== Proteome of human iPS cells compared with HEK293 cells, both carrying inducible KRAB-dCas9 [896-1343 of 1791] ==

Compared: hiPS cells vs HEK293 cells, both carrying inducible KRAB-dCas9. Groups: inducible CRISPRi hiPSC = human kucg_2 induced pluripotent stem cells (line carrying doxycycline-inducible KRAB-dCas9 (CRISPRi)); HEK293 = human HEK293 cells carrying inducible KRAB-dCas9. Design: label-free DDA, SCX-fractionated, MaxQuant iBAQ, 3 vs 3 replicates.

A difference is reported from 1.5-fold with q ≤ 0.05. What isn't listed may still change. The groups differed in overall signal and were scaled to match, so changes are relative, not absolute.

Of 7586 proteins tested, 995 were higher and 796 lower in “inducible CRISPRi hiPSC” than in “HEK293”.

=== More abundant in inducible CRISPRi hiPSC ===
SLC39A10: 5.5-fold, 3/3 agree; RAB5A: 5.5-fold, 3/3 agree; ACVR1: 5.5-fold, 3/3 agree; RAB3A: 5.5-fold, 3/3 agree; ACAD8: 5.5-fold, 3/3 agree; HDAC4: 5.4-fold, 3/3 agree; METTL14: 5.4-fold, 3/3 agree; TJP1: 5.4-fold, 3/3 agree; FLVCR1: 5.4-fold, 3/3 agree; LRRC8D: 5.4-fold, 3/3 agree; TNKS1BP1: 5.4-fold, 3/3 agree; SLC5A6: 5.4-fold, 3/3 agree; GCA: 5.4-fold, 3/3 agree; TUBB2B: 5.3-fold, 3/3 agree; GSKIP: 5.3-fold, 3/3 agree.
PGM2L1: 5.3-fold, 3/3 agree; LPCAT1: 5.3-fold, 3/3 agree; GDAP1: 5.3-fold, 3/3 agree; OPTN: 5.2-fold, 3/3 agree; MAN2A1: 5.2-fold, 3/3 agree; WDR62: 5.2-fold, 3/3 agree; SLC27A3: 5.2-fold, 3/3 agree; ERGIC1: 5.2-fold, 3/3 agree; JARID2: 5.1-fold, 3/3 agree; SPECC1: 5.1-fold, 3/3 agree; RNF4: 5-fold, 3/3 agree; PMM1: 5-fold, 3/3 agree; NADK: 5-fold, 3/3 agree; MLLT11: 5-fold, 3/3 agree; SP4: 5-fold, 3/3 agree.
SQLE: 5-fold, 3/3 agree; WFS1: 5-fold, 3/3 agree; GRB10: 5-fold, 3/3 agree; ARID3A: 5-fold, 3/3 agree; TUBB8: 4.9-fold, 3/3 agree; H1-0: 4.9-fold, 3/3 agree; BARGIN: 4.9-fold, 3/3 agree; HSPB8: 4.8-fold, 3/3 agree; IDH2: 4.8-fold, 3/3 agree; MVD: 4.8-fold, 3/3 agree; SPATS2L: 4.8-fold, 3/3 agree; CNDP2: 4.7-fold, 3/3 agree; C1GALT1: 4.7-fold, 3/3 agree; OCLN: 4.7-fold, 3/3 agree; CBS: 4.7-fold, 3/3 agree.
TMUB2: 4.7-fold, 3/3 agree; SERPINE2: 4.7-fold, 3/3 agree; ATP1B1: 4.7-fold, 3/3 agree; VASP: 4.7-fold, 3/3 agree; DHCR7: 4.7-fold, 3/3 agree; RRM2B: 4.6-fold, 3/3 agree; PASK: 4.6-fold, 3/3 agree; PYM1: 4.6-fold, 3/3 agree; HSD17B7: 4.6-fold, 3/3 agree; OXCT1: 4.5-fold, 3/3 agree; ITGAV: 4.5-fold, 3/3 agree; SNX33: 4.5-fold, 3/3 agree; ACSL4: 4.5-fold, 3/3 agree; SMARCA1: 4.5-fold, 3/3 agree; ETHE1: 4.5-fold, 3/3 agree.
ARFGEF3: 4.5-fold, 3/3 agree; PLEKHA5: 4.5-fold, 3/3 agree; TRDMT1: 4.5-fold, 3/3 agree; HMGCS1: 4.5-fold, 3/3 agree; ITPR2: 4.4-fold, 3/3 agree; VPS37A: 4.4-fold, 3/3 agree; SWAP70: 4.4-fold, 3/3 agree; CASP6: 4.4-fold, 3/3 agree; SATB2: 4.3-fold, 3/3 agree; LIMD2: 4.3-fold, 3/3 agree; AGRN: 4.3-fold, 3/3 agree; SEC24D: 4.3-fold, 3/3 agree; MID1IP1: 4.3-fold, 3/3 agree; YAP1: 4.2-fold, 3/3 agree; SELENON: 4.2-fold, 3/3 agree.
GOLGA4: 4.2-fold, 3/3 agree; NACC1: 4.2-fold, 3/3 agree; PLCB3: 4.2-fold, 3/3 agree; DIPK2A: 4.2-fold, 3/3 agree; LRSAM1: 4.2-fold, 3/3 agree; SLC25A21: 4.2-fold, 3/3 agree; CLIC4: 4.2-fold, 3/3 agree; USP28: 4.2-fold, 3/3 agree; LSS: 4.2-fold, 3/3 agree; VCL: 4.2-fold, 3/3 agree; UBAC2: 4.2-fold, 3/3 agree; LASP1: 4.2-fold, 3/3 agree; DTWD1: 4.1-fold, 3/3 agree; SLC25A1: 4.1-fold, 3/3 agree; CTNNA2: 4.1-fold, 3/3 agree.
RAB8B: 4.1-fold, 3/3 agree; WDFY3: 4.1-fold, 3/3 agree; STAU2: 4.1-fold, 3/3 agree; PDK3: 4.1-fold, 3/3 agree; BCAR1: 4-fold, 3/3 agree; LAMC1: 4-fold, 3/3 agree; SPATS2: 4-fold, 3/3 agree; PDPR: 4-fold, 3/3 agree; OGDH: 4-fold, 3/3 agree; HIP1: 4-fold, 3/3 agree; ANKRD39: 4-fold, 3/3 agree; BCR: 4-fold, 3/3 agree; BIN1: 4-fold, 3/3 agree; GCDH: 4-fold, 3/3 agree; PTK7: 4-fold, 3/3 agree.
PYCR1: 4-fold, 3/3 agree; FTH1: 4-fold, 3/3 agree; ERAP1: 3.9-fold, 3/3 agree; TPRG1L: 3.9-fold, 2/2 agree; RB1: 3.9-fold, 3/3 agree; PCYT2: 3.9-fold, 3/3 agree; ZNF609: 3.9-fold, 3/3 agree; CTPS2: 3.9-fold, 3/3 agree; TUBB6: 3.9-fold, 3/3 agree; GALNT3: 3.9-fold, 3/3 agree; NPC2: 3.9-fold, 3/3 agree; STAT2: 3.9-fold, 3/3 agree; ZMYM2: 3.9-fold, 3/3 agree; GRIPAP1: 3.9-fold, 3/3 agree; MTA3: 3.8-fold, 3/3 agree.
ACY1: 3.8-fold, 3/3 agree; SMS: 3.8-fold, 3/3 agree; PPDPF: 3.8-fold, 3/3 agree; FAM3C: 3.8-fold, 3/3 agree; HDHD2: 3.8-fold, 3/3 agree; CASP3: 3.8-fold, 3/3 agree; PIP4K2A: 3.8-fold, 3/3 agree; PSAP: 3.8-fold, 3/3 agree; NUDCD1: 3.8-fold, 3/3 agree; ZC4H2: 3.8-fold, 3/3 agree; KIF4A: 3.8-fold, 3/3 agree; PTK2: 3.8-fold, 3/3 agree; CDS2: 3.7-fold, 3/3 agree; TRIM24: 3.7-fold, 3/3 agree; SIPA1L1: 3.7-fold, 3/3 agree.
PBDC1: 3.7-fold, 3/3 agree; PDIA4: 3.7-fold, 3/3 agree; ZMYND8: 3.7-fold, 3/3 agree; SLC7A5: 3.7-fold, 3/3 agree; CMIP: 3.7-fold, 3/3 agree; MTMR12: 3.7-fold, 3/3 agree; SCD: 3.6-fold, 3/3 agree; ADAM10: 3.6-fold, 3/3 agree; ARL6IP6: 3.6-fold, 3/3 agree; ADD1: 3.6-fold, 3/3 agree; ERP29: 3.6-fold, 3/3 agree; NDUFAF7: 3.6-fold, 3/3 agree; MBOAT7: 3.6-fold, 3/3 agree; STARD3: 3.6-fold, 3/3 agree; KRAS: 3.6-fold, 3/3 agree.
UBAP2: 3.6-fold, 3/3 agree; SLC39A14: 3.6-fold, 3/3 agree; TPM4: 3.5-fold, 3/3 agree; CTTNBP2NL: 3.5-fold, 3/3 agree; LAPTM4B: 3.5-fold, 3/3 agree; CNPY4: 3.5-fold, 3/3 agree; QDPR: 3.5-fold, 3/3 agree; NAGK: 3.5-fold, 3/3 agree; ALDOC: 3.5-fold, 3/3 agree; UBE2H: 3.5-fold, 3/3 agree; AK4: 3.5-fold, 3/3 agree; SPIN1: 3.5-fold, 3/3 agree; TAX1BP3: 3.5-fold, 3/3 agree; RRAS2: 3.4-fold, 3/3 agree; PSIP1: 3.4-fold, 3/3 agree.
C2orf69: 3.4-fold, 3/3 agree; SPCS1: 3.4-fold, 3/3 agree; PSAT1: 3.4-fold, 3/3 agree; NHERF1: 3.4-fold, 3/3 agree; IRF2BPL: 3.3-fold, 3/3 agree; CYCS: 3.3-fold, 3/3 agree; PNKP: 3.3-fold, 3/3 agree; ARG2: 3.3-fold, 3/3 agree; MB21D2: 3.3-fold, 3/3 agree; DTD1: 3.3-fold, 3/3 agree; TMBIM6: 3.3-fold, 3/3 agree; NLN: 3.3-fold, 3/3 agree; ECHDC1: 3.3-fold, 3/3 agree; NXN: 3.3-fold, 3/3 agree; MACF1: 3.3-fold, 3/3 agree.
SCRN1: 3.3-fold, 3/3 agree; PPP1R12A: 3.3-fold, 3/3 agree; IGF2BP3: 3.3-fold, 3/3 agree; HEBP1: 3.3-fold, 3/3 agree; VAV2: 3.3-fold, 3/3 agree; GSN: 3.2-fold, 3/3 agree; CAPZA2: 3.2-fold, 3/3 agree; SQSTM1: 3.2-fold, 3/3 agree; CTSZ: 3.2-fold, 3/3 agree; CDKAL1: 3.2-fold, 3/3 agree; TACC3: 3.2-fold, 3/3 agree; PCK2: 3.2-fold, 3/3 agree; ANK3: 3.2-fold, 3/3 agree; ATRX: 3.2-fold, 3/3 agree; RPL22L1: 3.2-fold, 3/3 agree.
TMED9: 3.2-fold, 3/3 agree; ITGB1: 3.2-fold, 3/3 agree; BDH2: 3.2-fold, 3/3 agree; LIG1: 3.2-fold, 3/3 agree; RCN2: 3.1-fold, 3/3 agree; LSM14B: 3.1-fold, 3/3 agree; HSD17B4: 3.1-fold, 3/3 agree; APEH: 3.1-fold, 3/3 agree; STK24: 3.1-fold, 3/3 agree; HLA-C: 3.1-fold, 3/3 agree; CBX2: 3.1-fold, 3/3 agree; CNOT7: 3.1-fold, 3/3 agree; ACSL3: 3.1-fold, 3/3 agree; PGD: 3.1-fold, 3/3 agree; MVK: 3.1-fold, 3/3 agree.
TMOD3: 3.1-fold, 3/3 agree; CTSD: 3.1-fold, 3/3 agree; UGT8: 3.1-fold, 3/3 agree; RBP1: 3.1-fold, 3/3 agree; ISYNA1: 3.1-fold, 3/3 agree; APOO: 3.1-fold, 3/3 agree; SSBP3: 3.1-fold, 3/3 agree; UBE2G1: 3-fold, 3/3 agree; ZNF281: 3-fold, 3/3 agree; HSPB1: 3-fold, 3/3 agree; ARHGAP35: 3-fold, 3/3 agree; RIOX1: 3-fold, 3/3 agree; APLP2: 3-fold, 3/3 agree; NUDT11: 3-fold, 3/3 agree.

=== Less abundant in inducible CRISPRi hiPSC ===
SLC25A20: 3.6-fold, 3/3 agree; FAM120A: 3.5-fold, 3/3 agree; DHRS4: 3.5-fold, 3/3 agree; TARS2: 3.5-fold, 3/3 agree; TOR3A: 3.5-fold, 3/3 agree; GGH: 3.5-fold, 3/3 agree; KATNB1: 3.5-fold, 3/3 agree; UFC1: 3.5-fold, 3/3 agree; HLA-A: 3.5-fold, 3/3 agree; BCAT2: 3.5-fold, 3/3 agree; STX12: 3.5-fold, 3/3 agree; DHX40: 3.5-fold, 3/3 agree; TANGO6: 3.5-fold, 3/3 agree; PAXX: 3.4-fold, 3/3 agree; H7C0S8 (Argininosuccinate lyase): 3.4-fold, 3/3 agree; HAGH: 3.4-fold, 3/3 agree.
KTI12: 3.4-fold, 3/3 agree; SACS: 3.4-fold, 3/3 agree; HDAC1: 3.4-fold, 3/3 agree; DPP9: 3.4-fold, 3/3 agree; CNOT4: 3.4-fold, 3/3 agree; NENF: 3.4-fold, 3/3 agree; RPTOR: 3.4-fold, 3/3 agree; RABGEF1: 3.4-fold, 3/3 agree; MORF4L2: 3.4-fold, 3/3 agree; AHNAK: 3.4-fold, 3/3 agree; MRI1: 3.4-fold, 3/3 agree; SMIM11: 3.4-fold, 3/3 agree; HTRA2: 3.3-fold, 3/3 agree; PCMT1: 3.3-fold, 3/3 agree; PCGF6: 3.3-fold, 3/3 agree; ACYP1: 3.3-fold, 3/3 agree.
ABRAXAS2: 3.3-fold, 3/3 agree; TACO1: 3.3-fold, 3/3 agree; TUBGCP4: 3.3-fold, 3/3 agree; IMPDH1: 3.3-fold, 3/3 agree; RAC3: 3.3-fold, 3/3 agree; DIP2B: 3.3-fold, 3/3 agree; EPPK1: 3.3-fold, 3/3 agree; FNDC3A: 3.2-fold, 3/3 agree; SPAG9: 3.2-fold, 3/3 agree; MRPL46: 3.2-fold, 3/3 agree; HAUS5: 3.2-fold, 3/3 agree; PI4KA: 3.2-fold, 3/3 agree; TMEM161A: 3.2-fold, 3/3 agree; DCTPP1: 3.2-fold, 3/3 agree; RGS10: 3.2-fold, 3/3 agree; SOD2: 3.2-fold, 3/3 agree.
EIF2D: 3.2-fold, 3/3 agree; SGTB: 3.2-fold, 3/3 agree; LCLAT1: 3.2-fold, 3/3 agree; JMJD6: 3.2-fold, 3/3 agree; NDUFS2: 3.2-fold, 3/3 agree; IKBKG: 3.2-fold, 3/3 agree; PPIL4: 3.2-fold, 3/3 agree; RING1: 3.2-fold, 3/3 agree; WDR70: 3.2-fold, 3/3 agree; UBE2G2: 3.2-fold, 3/3 agree; CLPB: 3.2-fold, 3/3 agree; NME6: 3.2-fold, 2/2 agree; ENDOD1: 3.2-fold, 3/3 agree; PEF1: 3.2-fold, 3/3 agree; POLR3D: 3.2-fold, 3/3 agree; STAMBP: 3.2-fold, 3/3 agree.
WDR26: 3.1-fold, 3/3 agree; CAPN2: 3.1-fold, 3/3 agree; HECTD3: 3.1-fold, 3/3 agree; TUBG1/TUBG2: 3.1-fold, 3/3 agree; DPH1: 3.1-fold, 3/3 agree; TRIM32: 3.1-fold, 3/3 agree; PREPL: 3.1-fold, 3/3 agree; HECTD1: 3.1-fold, 3/3 agree; ERO1A: 3.1-fold, 3/3 agree; ZNHIT2: 3-fold, 3/3 agree; POLE3: 3-fold, 3/3 agree; GALK1: 3-fold, 3/3 agree; ETFB: 3-fold, 3/3 agree; PLA2G15: 3-fold, 3/3 agree; PDCD6: 3-fold, 3/3 agree; MMTAG2: 3-fold, 3/3 agree.
FOXK1: 3-fold, 3/3 agree; PLOD2: 3-fold, 3/3 agree; FLNC: 3-fold, 3/3 agree; OSBPL2: 3-fold, 3/3 agree; CHTF18: 3-fold, 3/3 agree; DCAF1: 3-fold, 3/3 agree; SHOC2: 3-fold, 3/3 agree; MED8: 3-fold, 3/3 agree; MIEN1: 3-fold, 3/3 agree; GTPBP3: 3-fold, 3/3 agree; VAMP3: 3-fold, 3/3 agree; CLCC1: 2.9-fold, 3/3 agree; RANBP10: 2.9-fold, 3/3 agree; MPHOSPH8: 2.9-fold, 3/3 agree; MAFG/MAFK: 2.9-fold, 3/3 agree; KIFBP: 2.9-fold, 3/3 agree.
TBC1D10B: 2.9-fold, 3/3 agree; TPD52L1: 2.9-fold, 3/3 agree; POLRMT: 2.9-fold, 3/3 agree; TIPRL: 2.8-fold, 3/3 agree; TSEN34: 2.8-fold, 3/3 agree; FAM50A: 2.8-fold, 3/3 agree; TLE1: 2.8-fold, 3/3 agree; AK1: 2.8-fold, 3/3 agree; TCF25: 2.8-fold, 3/3 agree; EPS15: 2.8-fold, 3/3 agree; CREB1: 2.8-fold, 3/3 agree; AKT1S1: 2.8-fold, 3/3 agree; ADI1: 2.8-fold, 3/3 agree; TELO2: 2.8-fold, 3/3 agree; POLR1F: 2.8-fold, 3/3 agree; ALAD: 2.8-fold, 3/3 agree.
AK2: 2.8-fold, 3/3 agree; AIP: 2.8-fold, 3/3 agree; RTL8C/RTL8B: 2.8-fold, 3/3 agree; ZNF622: 2.7-fold, 3/3 agree; PPIH: 2.7-fold, 3/3 agree; SNTB2: 2.7-fold, 3/3 agree; RABL6: 2.7-fold, 3/3 agree; MYO1D: 2.7-fold, 3/3 agree; MRPL24: 2.7-fold, 3/3 agree; NUB1: 2.7-fold, 3/3 agree; GOPC: 2.7-fold, 3/3 agree; DUSP3: 2.7-fold, 3/3 agree; HP1BP3: 2.7-fold, 3/3 agree; IMPA1: 2.7-fold, 3/3 agree; IQCB1: 2.7-fold, 3/3 agree; EPB41L3: 2.7-fold, 3/3 agree.
FXR2: 2.7-fold, 3/3 agree; NKRF: 2.7-fold, 3/3 agree; RBM15: 2.7-fold, 3/3 agree; DHX30: 2.7-fold, 3/3 agree; DDX49: 2.7-fold, 3/3 agree; WRNIP1: 2.7-fold, 3/3 agree; CD2BP2: 2.7-fold, 3/3 agree; UBL4A: 2.6-fold, 3/3 agree; PACC1: 2.6-fold, 3/3 agree; APIP: 2.6-fold, 3/3 agree; MAZ: 2.6-fold, 3/3 agree; SLK: 2.6-fold, 3/3 agree; HSD17B11: 2.6-fold, 3/3 agree; POLR2L: 2.6-fold, 3/3 agree; WDR91: 2.6-fold, 3/3 agree; LBR: 2.6-fold, 3/3 agree.
GABARAPL2: 2.6-fold, 3/3 agree; RAB14: 2.6-fold, 3/3 agree; STXBP1: 2.6-fold, 3/3 agree; UXT: 2.6-fold, 3/3 agree; COLGALT1: 2.6-fold, 3/3 agree; WDR48: 2.6-fold, 3/3 agree; PLOD1: 2.6-fold, 3/3 agree; EIF2B3: 2.6-fold, 3/3 agree; RNASEH2A: 2.6-fold, 3/3 agree; ZNF740: 2.5-fold, 3/3 agree; TYMS: 2.5-fold, 3/3 agree; RTCA: 2.5-fold, 3/3 agree; RABEPK: 2.5-fold, 3/3 agree; BAZ1A: 2.5-fold, 3/3 agree; LACTB2: 2.5-fold, 3/3 agree; IRS2: 2.5-fold, 3/3 agree.
ANP32B: 2.5-fold, 3/3 agree; BRD2: 2.5-fold, 3/3 agree; GTF2B: 2.5-fold, 3/3 agree; CLASP2: 2.5-fold, 3/3 agree; BABAM2: 2.5-fold, 3/3 agree; RNPEP: 2.5-fold, 3/3 agree; KCTD5: 2.5-fold, 3/3 agree; NMD3: 2.5-fold, 3/3 agree; MSI2: 2.5-fold, 3/3 agree; CDK2: 2.5-fold, 3/3 agree; NUP43: 2.5-fold, 3/3 agree; SMARCC2: 2.5-fold, 3/3 agree; PSMD10: 2.5-fold, 3/3 agree; RNH1: 2.5-fold, 3/3 agree; CSK: 2.5-fold, 3/3 agree; OSGEP: 2.5-fold, 3/3 agree.
TIMM8A: 2.4-fold, 3/3 agree; KDM2A: 2.4-fold, 3/3 agree; KRI1: 2.4-fold, 3/3 agree; COQ3: 2.4-fold, 3/3 agree; IFT27: 2.4-fold, 3/3 agree; UBE2T: 2.4-fold, 3/3 agree; SUPV3L1: 2.4-fold, 3/3 agree; ZNF280C: 2.4-fold, 3/3 agree; TLE3: 2.4-fold, 3/3 agree; PFDN2: 2.4-fold, 3/3 agree; LMNA: 2.4-fold, 3/3 agree; PPIE: 2.4-fold, 3/3 agree; BROX: 2.4-fold, 3/3 agree; HS1BP3: 2.4-fold, 3/3 agree; PYCR3: 2.4-fold, 3/3 agree; TTF2: 2.4-fold, 3/3 agree.
RANBP9: 2.4-fold, 3/3 agree; PARP1: 2.4-fold, 3/3 agree; COMT: 2.4-fold, 3/3 agree; MPC2: 2.4-fold, 3/3 agree; GIPC1: 2.4-fold, 3/3 agree; BCAP31: 2.4-fold, 3/3 agree; SDHA: 2.3-fold, 3/3 agree; VAMP7: 2.3-fold, 3/3 agree; ISOC1: 2.3-fold, 3/3 agree; MZT2B/MZT2A: 2.3-fold, 3/3 agree; ZNF512: 2.3-fold, 3/3 agree; PPP1R2/PPP1R2B: 2.3-fold, 3/3 agree; NIT2: 2.3-fold, 3/3 agree; WBP2: 2.3-fold, 3/3 agree; AK6: 2.3-fold, 3/3 agree; NIBAN2: 2.3-fold, 3/3 agree.
MTA2: 2.3-fold, 3/3 agree; ORC5: 2.3-fold, 3/3 agree; CUL2: 2.3-fold, 3/3 agree; PRKAR2A: 2.3-fold, 3/3 agree; DMAP1: 2.3-fold, 3/3 agree; EPRS1: 2.3-fold, 3/3 agree; IPO8: 2.3-fold, 3/3 agree; INTS3: 2.3-fold, 3/3 agree; GLO1: 2.3-fold, 3/3 agree; POFUT1: 2.3-fold, 3/3 agree; PDE12: 2.3-fold, 3/3 agree; RIOK1: 2.3-fold, 3/3 agree; MTOR: 2.3-fold, 3/3 agree; NSF: 2.3-fold, 3/3 agree; GRB2: 2.3-fold, 3/3 agree; CBFB: 2.2-fold, 3/3 agree.